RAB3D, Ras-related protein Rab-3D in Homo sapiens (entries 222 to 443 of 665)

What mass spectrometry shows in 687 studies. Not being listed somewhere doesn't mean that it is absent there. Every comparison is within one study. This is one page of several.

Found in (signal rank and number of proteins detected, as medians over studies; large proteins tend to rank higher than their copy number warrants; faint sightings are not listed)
• breast | #2400 of 6600 (2 studies, 2100 to 2700)
• monocyte-derived mature dendritic cells (Homo sapiens with Human alphaherpesvirus 1) | #1800 of 3900 (1 study)
• THP-1 macrophages | #2200 of 5500 (2 studies, 1500 to 3000)
• skin-derived mast cells | #1900 of 4100 (1 study)
• organotypic epidermis | #2400 of 6700 (1 study)
• lung tumor | #2400 of 6600 (3 studies, 1600 to 3800)
• MDA-MB-415 cells | #1900 of 4000 (1 study)
• bone marrow | #1900 of 3800 (2 studies, 560 to 3200)
• HMEC-1 cells | #1700 of 3300 (1 study)
• Caco-2 cells (Homo sapiens with Severe acute respiratory syndrome coronavirus 2) | #2600 of 7400 (1 study)
• SU.86.86 cells | #2700 of 7900 (1 study)
• A431 cells | #2700 of 7900 (1 study)
• mature monocyte-derived dendritic cells (Homo sapiens with human herpesvirus 1) | #1800 of 3800 (1 study)
• HBEC3-KT cells | #2100 of 4600 (1 study)
• pluripotent stem cell-derived neurons | #1900 of 4100 (1 study)
• SK-N-BE(2) cells | #2500 of 6600 (2 studies, 1500 to 3400)
• proximal tubular epithelial cells | #2400 of 6400 (1 study)
• NCI-H1975 cells | #2300 of 5500 (2 studies, 1800 to 2800)
• H1299 cells | #2700 of 7500 (2 studies, 1900 to 3500)
• SEM cells | #2800 of 8100 (1 study)
• acute myeloid leukemia cells | #2000 of 4300 (1 study)
• melanoma | #2400 of 6100 (2 studies, 1600 to 3300)
• intestine | #1600 of 2600 (1 study)
• induced pluripotent stem cells | #2700 of 7300 (13 studies, middle half 2100 to 3300)
• AGS cells | #2300 of 5300 (3 studies, 1200 to 2500)
• AML blasts | #2400 of 5800 (2 studies, 1100 to 3700)
• GP2d cells | #2500 of 6200 (1 study)
• neural progenitor cells | #2700 of 7300 (3 studies, 830 to 4600)
• OCI-AML3 cells | #2200 of 5100 (2 studies, 1600 to 2900)
• MM6 cells | #2400 of 5900 (1 study)
• dorsolateral prefrontal cortex | #1700 of 2800 (1 study)
• DLD-1 cells | #3100 of 9300 (2 studies, 1100 to 5000)
• A673 cells | #2400 of 5900 (2 studies, 1500 to 3400)
• adrenal gland | #2400 of 5600 (2 studies, 620 to 4100)
• skull | #2300 of 5100 (1 study)
• liver metastasis | #2700 of 7000 (1 study)
• LS174T cells | #2500 of 6000 (1 study)
• CD34+ hematopoietic stem/progenitor cells | #2700 of 7000 (1 study)
• SCC-25 cells | #1800 of 3300 (1 study)
• T47D cells | #2000 of 3800 (7 studies, 630 to 3300)
• enteroids | #2600 of 6300 (1 study)
• cerebral cortex | #2400 of 5500 (5 studies, 190 to 3500)
• cultured breast cell line | #2700 of 6900 (1 study)
• Huh1 cells | #2500 of 5900 (2 studies, 1800 to 3200)
• Ewing sarcoma xenograft tumors (Homo sapiens with Mus musculus) | #2400 of 5600 (1 study)
• SK-N-BE(2)-C cells | #2200 of 4700 (1 study)
• peripheral blood mononuclear cells | #2600 of 6300 (3 studies, 1300 to 3800)
• HFF-1 cells | #2800 of 7200 (2 studies, 2300 to 3300)
• mature monocyte-derived dendritic cells | #2000 of 3800 (1 study)
• skull bone marrow | #2200 of 4300 (1 study)
• urinary bladder | #2200 of 4600 (1 study)
• U1 cells (Homo sapiens with Human immunodeficiency virus 1) | #2700 of 6400 (1 study)
• umbilical vein endothelial cells | #2600 of 5900 (3 studies, 1500 to 3200)
• gingival fibroblasts (Homo sapiens with Human alphaherpesvirus 1) | #2400 of 5200 (1 study)
• HEK293 cells | #2800 of 6900 (22 studies, middle half 2200 to 4600)
• Huh7 cells | #2900 of 7300 (8 studies, middle half 2100 to 4300)
• pancreatic duct-like organoids | #2500 of 5200 (2 studies, 2200 to 2800)
• HCT116 cells | #2700 of 6000 (15 studies, middle half 2200 to 3700)
• A549 cells (Homo sapiens with Simian adenovirus Y25 with Severe acute respiratory syndrome coronavirus 2) | #2700 of 6400 (1 study)
• 22Rv1 cells | #2700 of 6000 (5 studies, 1800 to 3100)
• Purkinje cells | #2000 of 3400 (1 study)
• SUM159PT cells | #2700 of 6000 (4 studies, 2100 to 3400)
• high-grade glioma | #2300 of 4600 (1 study)
• H460 cells | #1900 of 3000 (1 study)
• KMS-34 cells | #2400 of 4700 (1 study)
• granulosa cells | #2700 of 5700 (1 study)
• bronchial epithelial cells | #2100 of 3600 (2 studies, 930 to 3300)
• GSC456 glioblastoma stem cells | #3000 of 7000 (1 study)
• frontal lobe | #1900 of 2900 (1 study)
• A549 cells (Homo sapiens with Influenza A virus) | #3300 of 8600 (3 studies, 2800 to 4800)
• colon mucosa | #2400 of 4600 (2 studies, 2200 to 2600)
• cerebral organoids | #2900 of 6500 (6 studies, 120 to 5200)
• ovarian carcinoma | #2400 of 4400 (1 study)
• dental pulp stem cells | #2400 of 4400 (1 study)
• liver sinusoidal endothelial cells | #3000 of 6800 (1 study)
• DU145 cells | #2800 of 6000 (1 study)
• jejunal enterocytes | #2900 of 6200 (1 study)
• PSN1 cells | #3500 of 8900 (1 study)
• HaCaT cells (Homo sapiens with Human alphaherpesvirus 1) | #2800 of 5800 (1 study)
• colon submucosa/wall | #2000 of 3000 (1 study)
• pancreatic cancer cell lines | #2200 of 3500 (1 study)
• A549 cells | #3200 of 7400 (14 studies, middle half 2800 to 4100)
• Ramos cells | #2700 of 5400 (2 studies, 2200 to 3200)
• CD8+ CAR-T cells | #3000 of 6400 (1 study)
• gastric cancer cell lines | #3200 of 7500 (1 study)
• A549 cells (Homo sapiens with Influenza B virus) | #2700 of 5300 (1 study)
• SKOV3-IP1 cells | #3000 of 6300 (1 study)
• HSC-6 cells | #2100 of 3200 (1 study)
• cancer cell lines | #3000 of 6600 (1 study)
• A549-hACE2 cells (Homo sapiens with Severe acute respiratory syndrome coronavirus 2) | #3100 of 6700 (1 study)
• trophectoderm-like cells | #3500 of 8600 (1 study)
• HPAF-II cells | #2600 of 4900 (1 study)
• cholangiocytes | #3300 of 7500 (1 study)
• stem cell-derived cerebral organoids | #2800 of 5600 (1 study)
• MM.1S cells | #3200 of 7100 (2 studies, 1700 to 4700)
• iPSC-derived neurons | #3200 of 6900 (3 studies, 360 to 3900)
• hippocampus | #2700 of 4800 (3 studies, 360 to 3100)
• intestinal epithelial cell monolayers | #2800 of 5500 (1 study)
• U937 cells | #2800 of 5400 (6 studies, 1600 to 3400)
• glioblastoma | #3500 of 8300 (2 studies, 2700 to 4300)
• HepG2 cells | #3500 of 8200 (7 studies, 2200 to 5700)
• iPSC-derived endothelial cells | #3200 of 6700 (1 study)
• Hs 578T cells | #2900 of 5600 (2 studies, 2800 to 3000)
• bladder cancer cell lines | #2700 of 4900 (1 study)
• THP-1 cells | #3000 of 6100 (7 studies, 1400 to 4000)
• PANC-1 cells | #3300 of 7200 (4 studies, 2200 to 3400)
• bronchial epithelial cells (Homo sapiens with Severe acute respiratory syndrome-related coronavirus) | #2900 of 5400 (1 study)
• A549-hACE2 cells | #3200 of 6700 (1 study)
• Huh7 cells (Homo sapiens with Severe acute respiratory syndrome coronavirus 2) | #3400 of 7600 (1 study)
• Calu-3 cells | #3300 of 7400 (1 study)
• PL-21 cells | #3000 of 5700 (1 study)
• macrophages | #2400 of 3900 (1 study)
• U-87 MG cells | #3500 of 7900 (2 studies, 2700 to 4300)
• induced neurons | #3400 of 7600 (3 studies, 1300 to 5000)
• HAP1 cells | #3300 of 7100 (8 studies, middle half 2600 to 3500)
• PLB-985 cells | #3000 of 5900 (1 study)
• hepatic stellate cells | #3200 of 6400 (1 study)
• embryonic stem cells | #3400 of 7200 (5 studies, 2400 to 5700)
• A549 cells (Homo sapiens with Human adenovirus C serotype 5) | #3000 of 5600 (1 study)
• low-grade serous ovarian carcinoma cell lines | #3000 of 5500 (1 study)
• MIA PaCa-2 cells | #3100 of 6100 (5 studies, 1700 to 4600)
• bronchial epithelial cells (Homo sapiens with Severe acute respiratory syndrome coronavirus 2) | #3000 of 5400 (1 study)
• MKL-1 cells (Homo sapiens with Merkel cell polyomavirus) | #2500 of 3900 (1 study)
• prefrontal cortex | #3800 of 8500 (1 study)
• embryoid bodies | #3500 of 7200 (1 study)
• N/TERT keratinocytes | #2800 of 4700 (1 study)
• thoracic aorta | #3400 of 6800 (1 study)
• RKO cells | #3400 of 7000 (5 studies, 2200 to 4900)
• MUTZ-3 cells | #2700 of 4200 (1 study)
• CA1 region of hippocampus | #3000 of 5300 (1 study)
• colorectal cancer organoids | #3300 of 6300 (2 studies, 3200 to 3400)
• NB4 cells | #2600 of 3800 (1 study)
• Jurkat cells | #3600 of 7500 (8 studies, middle half 2800 to 4300)
• MDA-MB-231 cells | #3200 of 6000 (8 studies, middle half 1900 to 4400)
• CHME3 cells | #2600 of 3800 (1 study)
• Calu-3 cells (Homo sapiens with Severe acute respiratory syndrome coronavirus 2) | #3600 of 7400 (1 study)
• A549-ACE2 cells | #3400 of 6300 (1 study)
• SK-N-BE(2) cells (Homo sapiens with Human alphaherpesvirus 3) | #3200 of 5600 (1 study)
• cultured cancer cells | #3900 of 8300 (1 study)
• pericytes (Homo sapiens with Human immunodeficiency virus 1 with Severe acute respiratory syndrome coronavirus 2) | #3400 of 6500 (1 study)
• BEAS-2B cells | #3100 of 5100 (2 studies, 1100 to 5100)
• pericytes | #3400 of 6500 (1 study)
• BT-549 cells | #3300 of 5900 (4 studies, 610 to 4800)
• fibroblasts (Homo sapiens with human cytomegalovirus) | #3500 of 6600 (1 study)
• SW1990 cells | #3600 of 7000 (1 study)
• perirhinal cortex | #3000 of 4900 (1 study)
• LNCaP AI cells | #3600 of 6700 (1 study)
• dermal lymphatic endothelial cells | #3000 of 4600 (1 study)
• placenta barrier model | #3600 of 7000 (1 study)
• occipital artery | #2800 of 4200 (1 study)
• coronary artery endothelial cells | #3000 of 4800 (1 study)
• colon cancer cells | #3400 of 6100 (1 study)
• iPSC-derived cardiomyocytes | #4000 of 8600 (2 studies, 2100 to 6000)
• RPTEC/TERT1 cells | #2800 of 4000 (1 study)
• mammary epithelial and breast cancer cell lines | #2900 of 4300 (1 study)
• A549-ACE2 cells (Homo sapiens with Severe acute respiratory syndrome coronavirus 2) | #3500 of 6300 (1 study)
• pericytes (Homo sapiens with Severe acute respiratory syndrome coronavirus 2) | #3600 of 6500 (1 study)
• LX-2 cells | #3800 of 7300 (2 studies, 3600 to 4000)
• temporal artery | #2900 of 4200 (1 study)
• iPSC-derived cardiac cells | #3700 of 6800 (1 study)
• astrocytes (Homo sapiens with Human immunodeficiency virus 1 with Severe acute respiratory syndrome coronavirus 2) | #3300 of 5600 (1 study)
• NT2-D1 cells | #3200 of 5000 (1 study)
• HFFF-TERT fibroblasts (Homo sapiens with human cytomegalovirus) | #3400 of 5800 (1 study)
• NCI-H292 cells | #3500 of 6000 (1 study)
• brain organoids (Homo sapiens with Oropouche virus) | #3300 of 5200 (1 study)
• kidney tubulointerstitium | #3800 of 6800 (1 study)
• carotid atherosclerotic plaque | #3000 of 4400 (1 study)
• HEK293 Flp-In cells | #4200 of 8400 (1 study)
• HL-60 cells | #3500 of 5700 (3 studies, 3200 to 3600)
• astrocytes | #3400 of 5600 (1 study)
• Huh7 cells (Homo sapiens with MERS coronavirus) | #3800 of 6900 (1 study)
• Huh7 xenograft tumor (Homo sapiens with Mus musculus) | #3100 of 4400 (1 study)
• 293T cells | #4000 of 7600 (1 study)
• astrocytes (Homo sapiens with Severe acute respiratory syndrome coronavirus 2) | #3500 of 5600 (1 study)
• ovarian clear cell carcinoma cells | #3600 of 6100 (1 study)
• 293T cells (Homo sapiens with Severe acute respiratory syndrome coronavirus 2) | #4100 of 7600 (1 study)
• fibroblasts | #4000 of 7300 (3 studies, 860 to 4500)
• UT-7 cells | #3600 of 5900 (1 study)
• SD-1 cells | #3600 of 5700 (1 study)
• cancer-associated fibroblasts | #3900 of 6700 (2 studies, 3300 to 4400)
• HPNE cells | #3300 of 4900 (1 study)
• NCI-H929 cells | #4400 of 8500 (1 study)
• NCI-H1568 cells | #4000 of 7200 (1 study)
• NALM-6 cells | #4300 of 8100 (1 study)
• HUVEC-CS cells | #3700 of 5900 (1 study)
• colon organoids | #4100 of 7500 (1 study)
• anterior lens capsule | #3600 of 5500 (1 study)
• lentoid bodies | #4500 of 8700 (1 study)
• K562 cells | #4200 of 7700 (5 studies, 3000 to 4800)
• SNU-C5 cells (Homo sapiens with Escherichia coli) | #4700 of 9100 (1 study)
• fibroblasts (Homo sapiens with Murine respirovirus) | #4200 of 7300 (1 study)
• K029A cells | #4000 of 6600 (1 study)
• TIG-3 cells | #4000 of 6700 (1 study)
• PNT1A cells | #3600 of 5300 (1 study)
• OE33 cells | #3700 of 5500 (1 study)
• SNU-C5 cells | #4500 of 8000 (1 study)
• RC-K8 cells | #4500 of 7800 (1 study)
• HCCLM3 cells | #3900 of 5800 (1 study)
• myocardium | #3900 of 6000 (1 study)
• RPMI-8226 cells | #4000 of 6200 (2 studies, 3200 to 4800)
• OV81.2 cells | #4400 of 7200 (1 study)
• MOLT-4 cells | #4100 of 6100 (1 study)
• Huh7 cells (Homo sapiens with SARS coronavirus) | #4300 of 6500 (1 study)
• medulloblastoma | #4900 of 8200 (1 study)
• kidney cortex | #4200 of 6200 (1 study)
• medulloblastoma tumor | #4900 of 8300 (1 study)
• valve interstitial cells | #4800 of 7600 (1 study)
• Flp-In 293 cells | #4900 of 7700 (1 study)
• iPSC-derived neural cells | #5100 of 8300 (1 study)
• foreskin fibroblasts | #4800 of 7200 (1 study)
• hESC-derived organoids | #4800 of 7200 (1 study)
• THP-1 macrophages (Homo sapiens with Vaccinia virus) | #4900 of 7200 (1 study)
• kidney tubular epithelial cells | #5700 of 9200 (1 study)
• iPSC-derived neuronal cells | #5200 of 7600 (1 study)
• NCI-H660 cells | #5900 of 9500 (1 study)
• HMC3 cells | #5700 of 8200 (1 study)
• LS180 cells | #7100 of 11000 (1 study)

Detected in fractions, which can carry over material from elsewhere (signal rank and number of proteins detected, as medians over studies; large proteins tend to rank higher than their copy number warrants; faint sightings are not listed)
• seminal plasma, extracellular vesicles | #76 of 2200 (1 study)
• HEK293T cells, mitochondria | #110 of 2700 (1 study)
• SUM159PT cells, lipid droplets | #82 of 620 (1 study)
• kidney organoids, cell surface | #73 of 350 (1 study)
• HEK293T cells, REEP5-positive ER membrane vesicles | #290 of 3700 (1 study)